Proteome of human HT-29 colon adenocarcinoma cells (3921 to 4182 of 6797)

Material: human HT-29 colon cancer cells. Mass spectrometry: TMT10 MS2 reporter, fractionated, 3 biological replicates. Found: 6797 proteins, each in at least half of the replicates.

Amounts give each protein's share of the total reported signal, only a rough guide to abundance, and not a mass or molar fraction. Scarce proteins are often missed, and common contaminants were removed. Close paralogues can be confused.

3921. MPI (Mannose-6-phosphate isomerase) [55 ppm]
3922. C1GALT1 (Glycoprotein-N-acetylgalactosamine 3-beta-galactosyltransferase 1) [55 ppm]
3923. HPDL (4-hydroxyphenylpyruvate dioxygenase-like protein) [55 ppm]
3924. GNPAT (Dihydroxyacetone phosphate acyltransferase) [55 ppm]
3925. MYO19 (Unconventional myosin-XIX) [55 ppm]
3926. CEP72 (Centrosomal protein of 72 kDa) [55 ppm]
3927. CPAP (Centrosomal P4.1-associated protein) [54 ppm]
3928. CKAP2L (Cytoskeleton-associated protein 2-like) [54 ppm]
3929. LCOR (Ligand-dependent corepressor) [54 ppm]
3930. GOSR2 (Golgi SNAP receptor complex member 2) [54 ppm]
3931. RTEL1 (Regulator of telomere elongation helicase 1) [54 ppm]
3932. GCFC2 (Intron Large complex component GCFC2) [54 ppm]
3933. PLIN2 (Perilipin-2) [54 ppm]
3934. RPUSD4 (Pseudouridylate synthase RPUSD4, mitochondrial) [54 ppm]
3935. LARS2 (Leucine--tRNA ligase, mitochondrial) [54 ppm]
3936. DDT/DDTL (D-dopachrome decarboxylase) [54 ppm]
3937. TRIM38 (E3 ubiquitin-protein ligase TRIM38) [54 ppm]
3938. PRPF39 (Pre-mRNA-processing factor 39) [54 ppm]
3939. KAT7 (Histone acetyltransferase KAT7) [54 ppm]
3940. TELO2 (Telomere length regulation protein TEL2 homolog) [54 ppm]
3941. CTU1 (Cytoplasmic tRNA 2-thiolation protein 1) [54 ppm]
3942. ASCC2 (Activating signal cointegrator 1 complex subunit 2) [54 ppm]
3943. MLLT3 (Protein AF-9) [54 ppm]
3944. ZFAND1 (AN1-type zinc finger protein 1) [54 ppm]
3945. VTI1A (Vesicle transport through interaction with t-SNAREs homolog 1A) [54 ppm]
3946. LRP6 (Low-density lipoprotein receptor-related protein 6) [54 ppm]
3947. LGALS8 (Galectin-8) [54 ppm]
3948. EIF4A2 (Eukaryotic initiation factor 4A-II) [54 ppm]
3949. LANCL2 (LanC-like protein 2) [54 ppm]
3950. CDCA7L (Cell division cycle-associated 7-like protein) [54 ppm]
3951. ZFP36L1 (mRNA decay activator protein ZFP36L1) [54 ppm]
3952. FAM76A (Protein FAM76A) [54 ppm]
3953. KIDINS220 (Kinase D-interacting substrate of 220 kDa) [54 ppm]
3954. MED4 (Mediator of RNA polymerase II transcription subunit 4) [54 ppm]
3955. TRABD (TraB domain-containing protein) [54 ppm]
3956. POLR3F (DNA-directed RNA polymerase III subunit RPC6) [54 ppm]
3957. WDR82 (WD repeat-containing protein 82) [54 ppm]
3958. PIKFYVE (1-phosphatidylinositol 3-phosphate 5-kinase) [54 ppm]
3959. THOC3 (THO complex subunit 3) [53 ppm]
3960. LRSAM1 (E3 ubiquitin-protein ligase LRSAM1) [53 ppm]
3961. EIF4E2 (Eukaryotic translation initiation factor 4E type 2) [53 ppm]
3962. THADA (tRNA (32-2'-O)-methyltransferase regulator THADA) [53 ppm]
3963. WIZ (Protein Wiz) [53 ppm]
3964. DCUN1D1 (DCN1-like protein 1) [53 ppm]
3965. NSMCE4A (Non-structural maintenance of chromosomes element 4 homolog A) [53 ppm]
3966. IRS1 (Insulin receptor substrate 1) [53 ppm]
3967. MOCS3 (Adenylyltransferase and sulfurtransferase MOCS3) [53 ppm]
3968. IPO11 (Importin-11) [53 ppm]
3969. LYPLAL1 (Lysophospholipase-like protein 1) [53 ppm]
3970. SSU72 (RNA polymerase II subunit A C-terminal domain phosphatase SSU72) [53 ppm]
3971. RHOT2 (Mitochondrial Rho GTPase 2) [53 ppm]
3972. EIF3M (Eukaryotic translation initiation factor 3 subunit M) [53 ppm]
3973. NDUFAF1 (Complex I intermediate-associated protein 30, mitochondrial) [53 ppm]
3974. MIEF1 (Mitochondrial dynamics protein MIEF1) [53 ppm]
3975. HEBP1 (Heme-binding protein 1) [53 ppm]
3976. TRIT1 (tRNA dimethylallyltransferase) [53 ppm]
3977. SLC1A1 (Excitatory amino acid transporter 3) [53 ppm]
3978. PPP2R5A (Serine/threonine-protein phosphatase 2A 56 kDa regulatory subunit alpha isoform) [53 ppm]
3979. GPC1 (Glypican-1) [53 ppm]
3980. ATP5MG (ATP synthase F(0) complex subunit g, mitochondrial) [53 ppm]
3981. LONP2 (Lon protease homolog 2, peroxisomal) [53 ppm]
3982. NDUFAF2 (NADH dehydrogenase [ubiquinone] 1 alpha subcomplex assembly factor 2) [53 ppm]
3983. YBX3 (Y-box-binding protein 3) [53 ppm]
3984. MIS12 (Protein MIS12 homolog) [53 ppm]
3985. MTHFSD (Methenyltetrahydrofolate synthase domain-containing protein) [53 ppm]
3986. OXA1L (Mitochondrial inner membrane protein OXA1L) [53 ppm]
3987. TRMT11 (tRNA (guanine(10)-N(2))-methyltransferase TRMT11) [53 ppm]
3988. RAMAC/RAMACL (RNA guanine-N7 methyltransferase activating subunit) [53 ppm]
3989. CYCS (Cytochrome c) [53 ppm]
3990. BID (BH3-interacting domain death agonist) [53 ppm]
3991. PINX1 (PIN2/TERF1-interacting telomerase inhibitor 1) [53 ppm]
3992. SATB1 (DNA-binding protein SATB1) [53 ppm]
3993. FBLIM1 (Filamin-binding LIM protein 1) [53 ppm]
3994. AKT1 (RAC-alpha serine/threonine-protein kinase) [53 ppm]
3995. MTX1 (Metaxin-1) [53 ppm]
3996. PUS10 (tRNA pseudouridine synthase Pus10) [53 ppm]
3997. SULF2 (Extracellular sulfatase Sulf-2) [53 ppm]
3998. CARNMT1 (Carnosine N-methyltransferase) [53 ppm]
3999. PAPOLG (Poly(A) polymerase gamma) [53 ppm]
4000. PRKCI (Protein kinase C iota type) [53 ppm]
4001. DDR1 (Epithelial discoidin domain-containing receptor 1) [53 ppm]
4002. DECR1 (2,4-dienoyl-CoA reductase [(3E)-enoyl-CoA-producing], mitochondrial) [53 ppm]
4003. CDK9 (Cyclin-dependent kinase 9) [53 ppm]
4004. DPP7 (Dipeptidyl peptidase 2) [52 ppm]
4005. HDAC4 (Histone deacetylase 4) [52 ppm]
4006. MBD4 (Methyl-CpG-binding domain protein 4) [52 ppm]
4007. TMED2 (Transmembrane emp24 domain-containing protein 2) [52 ppm]
4008. GTPBP6 (Putative GTP-binding protein 6) [52 ppm]
4009. DNAJC19 (Mitochondrial import inner membrane translocase subunit TIM14) [52 ppm]
4010. AGTPBP1 (Cytosolic carboxypeptidase 1) [52 ppm]
4011. TBC1D17 (TBC1 domain family member 17) [52 ppm]
4012. EIF2B1 (Translation initiation factor eIF2B subunit alpha) [52 ppm]
4013. RERE (Arginine-glutamic acid dipeptide repeats protein) [52 ppm]
4014. CIZ1 (Cip1-interacting zinc finger protein) [52 ppm]
4015. MED16 (Mediator of RNA polymerase II transcription subunit 16) [52 ppm]
4016. MZT2B/MZT2A (Mitotic-spindle organizing protein 2B) [52 ppm]
4017. RRP7A/RRP7BP (Ribosomal RNA-processing protein 7 homolog A) [52 ppm]
4018. UHRF2 (E3 ubiquitin-protein ligase UHRF2) [52 ppm]
4019. ANKRD52 (Serine/threonine-protein phosphatase 6 regulatory ankyrin repeat subunit C) [52 ppm]
4020. SNX17 (Sorting nexin-17) [52 ppm]
4021. L2HGDH (L-2-hydroxyglutarate dehydrogenase, mitochondrial) [52 ppm]
4022. ATG9A (Autophagy-related protein 9A) [52 ppm]
4023. ATRN (Attractin) [52 ppm]
4024. COL1A2 (Collagen alpha-2(I) chain) [52 ppm]
4025. TGFBRAP1 (Transforming growth factor-beta receptor-associated protein 1) [52 ppm]
4026. MED20 (Mediator of RNA polymerase II transcription subunit 20) [52 ppm]
4027. TWNK (Twinkle mtDNA helicase) [52 ppm]
4028. OTUD4 (OTU domain-containing protein 4) [52 ppm]
4029. MTCH1 (Mitochondrial carrier homolog 1) [52 ppm]
4030. KHNYN (Protein KHNYN) [52 ppm]
4031. PPM1F (Protein phosphatase 1F) [52 ppm]
4032. ATF7 (Cyclic AMP-dependent transcription factor ATF-7) [52 ppm]
4033. ATP6V1D (V-type proton ATPase subunit D) [52 ppm]
4034. NPNT (Nephronectin) [52 ppm]
4035. RNF25 (E3 ubiquitin-protein ligase RNF25) [52 ppm]
4036. NFKBIB (NF-kappa-B inhibitor beta) [52 ppm]
4037. MRPL57 (Large ribosomal subunit protein mL63) [52 ppm]
4038. CMIP (C-Maf-inducing protein) [52 ppm]
4039. SDC4 (Syndecan-4) [52 ppm]
4040. PCTP (Phosphatidylcholine transfer protein) [52 ppm]
4041. DYNC2H1 (Cytoplasmic dynein 2 heavy chain 1) [52 ppm]
4042. ATP13A3 (Polyamine-transporting ATPase 13A3) [52 ppm]
4043. RHBDF1 (Inactive rhomboid protein 1) [52 ppm]
4044. DAG1 (Dystroglycan 1) [52 ppm]
4045. TRAM1 (Translocating chain-associated membrane protein 1) [51 ppm]
4046. CST3 (Cystatin-C) [51 ppm]
4047. QPCTL (Glutaminyl-peptide cyclotransferase-like protein) [51 ppm]
4048. DIPK2A (Divergent protein kinase domain 2A) [51 ppm]
4049. BRI3BP (BRI3-binding protein) [51 ppm]
4050. NUCKS1 (Nuclear ubiquitous casein and cyclin-dependent kinase substrate 1) [51 ppm]
4051. RCOR1 (REST corepressor 1) [51 ppm]
4052. JPH1 (Junctophilin-1) [51 ppm]
4053. MAD2L1BP (MAD2L1-binding protein) [51 ppm]
4054. OGFOD3 (2-oxoglutarate and iron-dependent oxygenase domain-containing protein 3) [51 ppm]
4055. PRCC (Proline-rich protein PRCC) [51 ppm]
4056. HMOX1 (Heme oxygenase 1) [51 ppm]
4057. ZEB1 (Zinc finger E-box-binding homeobox 1) [51 ppm]
4058. STEEP1 (STING ER exit protein) [51 ppm]
4059. HIRIP3 (HIRA-interacting protein 3) [51 ppm]
4060. EIF1AD (Probable RNA-binding protein EIF1AD) [51 ppm]
4061. ABRAXAS1 (BRCA1-A complex subunit Abraxas 1) [51 ppm]
4062. POLR2I (DNA-directed RNA polymerase II subunit RPB9) [51 ppm]
4063. EVI5 (Ecotropic viral integration site 5 protein homolog) [51 ppm]
4064. ERBB2 (Receptor tyrosine-protein kinase erbB-2) [51 ppm]
4065. LIN37 (Protein lin-37 homolog) [51 ppm]
4066. N4BP2L2 (NEDD4-binding protein 2-like 2) [51 ppm]
4067. RPAP1 (RNA polymerase II-associated protein 1) [51 ppm]
4068. CDC42EP1 (Cdc42 effector protein 1) [51 ppm]
4069. WRN (Bifunctional 3'-5' exonuclease/ATP-dependent helicase WRN) [51 ppm]
4070. GGA3 (ADP-ribosylation factor-binding protein GGA3) [51 ppm]
4071. DHRS1 (Dehydrogenase/reductase SDR family member 1) [51 ppm]
4072. TNFAIP2 (Tumor necrosis factor alpha-induced protein 2) [51 ppm]
4073. ABI2 (Abl interactor 2) [51 ppm]
4074. CUSTOS (Protein CUSTOS) [51 ppm]
4075. AIFM2 (Ferroptosis suppressor protein 1) [51 ppm]
4076. ARFRP1 (ADP-ribosylation factor-related protein 1) [51 ppm]
4077. RCL1 (RNA 3'-terminal phosphate cyclase-like protein) [51 ppm]
4078. REL (Proto-oncogene c-Rel) [51 ppm]
4079. L1CAM (Neural cell adhesion molecule L1) [51 ppm]
4080. MRPL20 (Large ribosomal subunit protein bL20m) [51 ppm]
4081. SPC24 (Kinetochore protein Spc24) [51 ppm]
4082. ARHGAP26 (Rho GTPase-activating protein 26) [51 ppm]
4083. KLHDC4 (Kelch domain-containing protein 4) [51 ppm]
4084. INPP5K (Inositol polyphosphate 5-phosphatase K) [51 ppm]
4085. RNF114 (E3 ubiquitin-protein ligase RNF114) [51 ppm]
4086. LRRFIP2 (Leucine-rich repeat flightless-interacting protein 2) [50 ppm]
4087. COPS5 (COP9 signalosome complex subunit 5) [50 ppm]
4088. SMPDL3B (Acid sphingomyelinase-like phosphodiesterase 3b) [50 ppm]
4089. MARF1 (Meiosis regulator and mRNA stability factor 1) [50 ppm]
4090. ADO (2-aminoethanethiol dioxygenase) [50 ppm]
4091. DROSHA (Ribonuclease 3) [50 ppm]
4092. TMCO3 (Transmembrane and coiled-coil domain-containing protein 3) [50 ppm]
4093. STAT5A (Signal transducer and activator of transcription 5A) [50 ppm]
4094. YTHDF1 (YTH domain-containing family protein 1) [50 ppm]
4095. GPX1 (Glutathione peroxidase 1) [50 ppm]
4096. ATP9A (Probable phospholipid-transporting ATPase IIA) [50 ppm]
4097. XPOT (Exportin-T) [50 ppm]
4098. RASAL2 (Ras GTPase-activating protein nGAP) [50 ppm]
4099. BIN3 (Bridging integrator 3) [50 ppm]
4100. NDUFAB1 (Acyl carrier protein, mitochondrial) [50 ppm]
4101. PIP4K2A (Phosphatidylinositol 5-phosphate 4-kinase type-2 alpha) [50 ppm]
4102. ADGRE5 (Adhesion G protein-coupled receptor E5) [50 ppm]
4103. TYW5 (tRNA wybutosine-synthesizing protein 5) [50 ppm]
4104. BRD3 (Bromodomain-containing protein 3) [50 ppm]
4105. ODR4 (Protein odr-4 homolog) [50 ppm]
4106. GGNBP2 (Gametogenetin-binding protein 2) [50 ppm]
4107. CASP6 (Caspase-6) [50 ppm]
4108. EPN1 (Epsin-1) [50 ppm]
4109. TTI2 (TELO2-interacting protein 2) [50 ppm]
4110. CKS2 (Cyclin-dependent kinases regulatory subunit 2) [50 ppm]
4111. DHRS7 (Dehydrogenase/reductase SDR family member 7) [50 ppm]
4112. MRPL16 (Large ribosomal subunit protein uL16m) [50 ppm]
4113. IL13RA1 (Interleukin-13 receptor subunit alpha-1) [50 ppm]
4114. AREG (Amphiregulin) [50 ppm]
4115. NDUFC2 (NADH dehydrogenase [ubiquinone] 1 subunit C2) [50 ppm]
4116. SNX18 (Sorting nexin-18) [50 ppm]
4117. NCR3LG1 (Natural cytotoxicity triggering receptor 3 ligand 1) [50 ppm]
4118. CASC3 (Protein CASC3) [50 ppm]
4119. HDHD5 (Haloacid dehalogenase-like hydrolase domain-containing 5) [50 ppm]
4120. PXDN (Peroxidasin homolog) [50 ppm]
4121. TP53RK (EKC/KEOPS complex subunit TP53RK) [50 ppm]
4122. TRAPPC13 (Trafficking protein particle complex subunit 13) [50 ppm]
4123. COMMD7 (COMM domain-containing protein 7) [50 ppm]
4124. EDEM3 (ER degradation-enhancing alpha-mannosidase-like protein 3) [49 ppm]
4125. HID1 (Protein HID1) [49 ppm]
4126. GABARAPL2 (Gamma-aminobutyric acid receptor-associated protein-like 2) [49 ppm]
4127. SMAD2 (Mothers against decapentaplegic homolog 2) [49 ppm]
4128. CEP97 (Centrosomal protein of 97 kDa) [49 ppm]
4129. MED15 (Mediator of RNA polymerase II transcription subunit 15) [49 ppm]
4130. FBXO5 (F-box only protein 5) [49 ppm]
4131. UBE2T (Ubiquitin-conjugating enzyme E2 T) [49 ppm]
4132. SP3 (Transcription factor Sp3) [49 ppm]
4133. TRIM14 (Tripartite motif-containing protein 14) [49 ppm]
4134. TGS1 (Trimethylguanosine synthase) [49 ppm]
4135. MMP2 (72 kDa type IV collagenase) [49 ppm]
4136. NRBF2 (Nuclear receptor-binding factor 2) [49 ppm]
4137. MAP3K2 (Mitogen-activated protein kinase kinase kinase 2) [49 ppm]
4138. AP3M1 (AP-3 complex subunit mu-1) [49 ppm]
4139. FOXO1 (Forkhead box protein O1) [49 ppm]
4140. MED6 (Mediator of RNA polymerase II transcription subunit 6) [49 ppm]
4141. CNOT4 (CCR4-NOT transcription complex subunit 4) [49 ppm]
4142. YIPF4 (Protein YIPF4) [49 ppm]
4143. NUBP1 (Cytosolic Fe-S cluster assembly factor NUBP1) [49 ppm]
4144. TTC13 (Tetratricopeptide repeat protein 13) [49 ppm]
4145. HINT3 (Adenosine 5'-monophosphoramidase HINT3) [49 ppm]
4146. TFB2M (Dimethyladenosine transferase 2, mitochondrial) [49 ppm]
4147. SIVA1 (Apoptosis regulatory protein Siva) [49 ppm]
4148. ZNF292 (Zinc finger protein 292) [49 ppm]
4149. BRAT1 (Integrator complex assembly factor BRAT1) [49 ppm]
4150. SETMAR (Histone-lysine N-methyltransferase SETMAR) [49 ppm]
4151. ELMO2 (Engulfment and cell motility protein 2) [49 ppm]
4152. RNPS1 (RNA-binding protein with serine-rich domain 1) [49 ppm]
4153. TLK2 (Serine/threonine-protein kinase tousled-like 2) [49 ppm]
4154. PTS (6-pyruvoyl tetrahydrobiopterin synthase) [49 ppm]
4155. CDK8/CDK19 (Cyclin-dependent kinase 8) [49 ppm]
4156. ANP32E (Acidic leucine-rich nuclear phosphoprotein 32 family member E) [49 ppm]
4157. OSBPL11 (Oxysterol-binding protein-related protein 11) [49 ppm]
4158. CIR1 (Corepressor interacting with RBPJ 1) [49 ppm]
4159. ZZZ3 (ZZ-type zinc finger-containing protein 3) [49 ppm]
4160. SHROOM3 (Protein Shroom3) [49 ppm]
4161. SNX7 (Sorting nexin-7) [49 ppm]
4162. NEK3 (Serine/threonine-protein kinase Nek3) [49 ppm]
4163. NSA2 (Ribosome biogenesis protein NSA2 homolog) [49 ppm]
4164. MINDY3 (Ubiquitin carboxyl-terminal hydrolase MINDY-3) [49 ppm]
4165. RABGAP1L (Rab GTPase-activating protein 1-like, isoform 10) [48 ppm]
4166. MAZ (Myc-associated zinc finger protein) [48 ppm]
4167. GINS3 (DNA replication complex GINS protein PSF3) [48 ppm]
4168. TACO1 (Translational activator of cytochrome c oxidase 1) [48 ppm]
4169. SMAD5/SMAD1 (Mothers against decapentaplegic homolog 5) [48 ppm]
4170. RASA2 (Ras GTPase-activating protein 2) [48 ppm]
4171. SECISBP2 (Selenocysteine insertion sequence-binding protein 2) [48 ppm]
4172. KIF16B (Kinesin-like protein KIF16B) [48 ppm]
4173. MRPS7 (Small ribosomal subunit protein uS7m) [48 ppm]
4174. DIS3L (DIS3-like exonuclease 1) [48 ppm]
4175. MAN2C1 (Alpha-mannosidase 2C1) [48 ppm]
4176. GYG1 (Glycogenin-1) [48 ppm]
4177. GPS2 (G protein pathway suppressor 2) [48 ppm]
4178. SPICE1 (Spindle and centriole-associated protein 1) [48 ppm]
4179. FAR2 (Fatty acyl-CoA reductase 2) [48 ppm]
4180. MED23 (Mediator of RNA polymerase II transcription subunit 23) [48 ppm]
4181. TRMT10A (tRNA methyltransferase 10 homolog A) [48 ppm]
4182. SBF1 (Myotubularin-related protein 5) [48 ppm]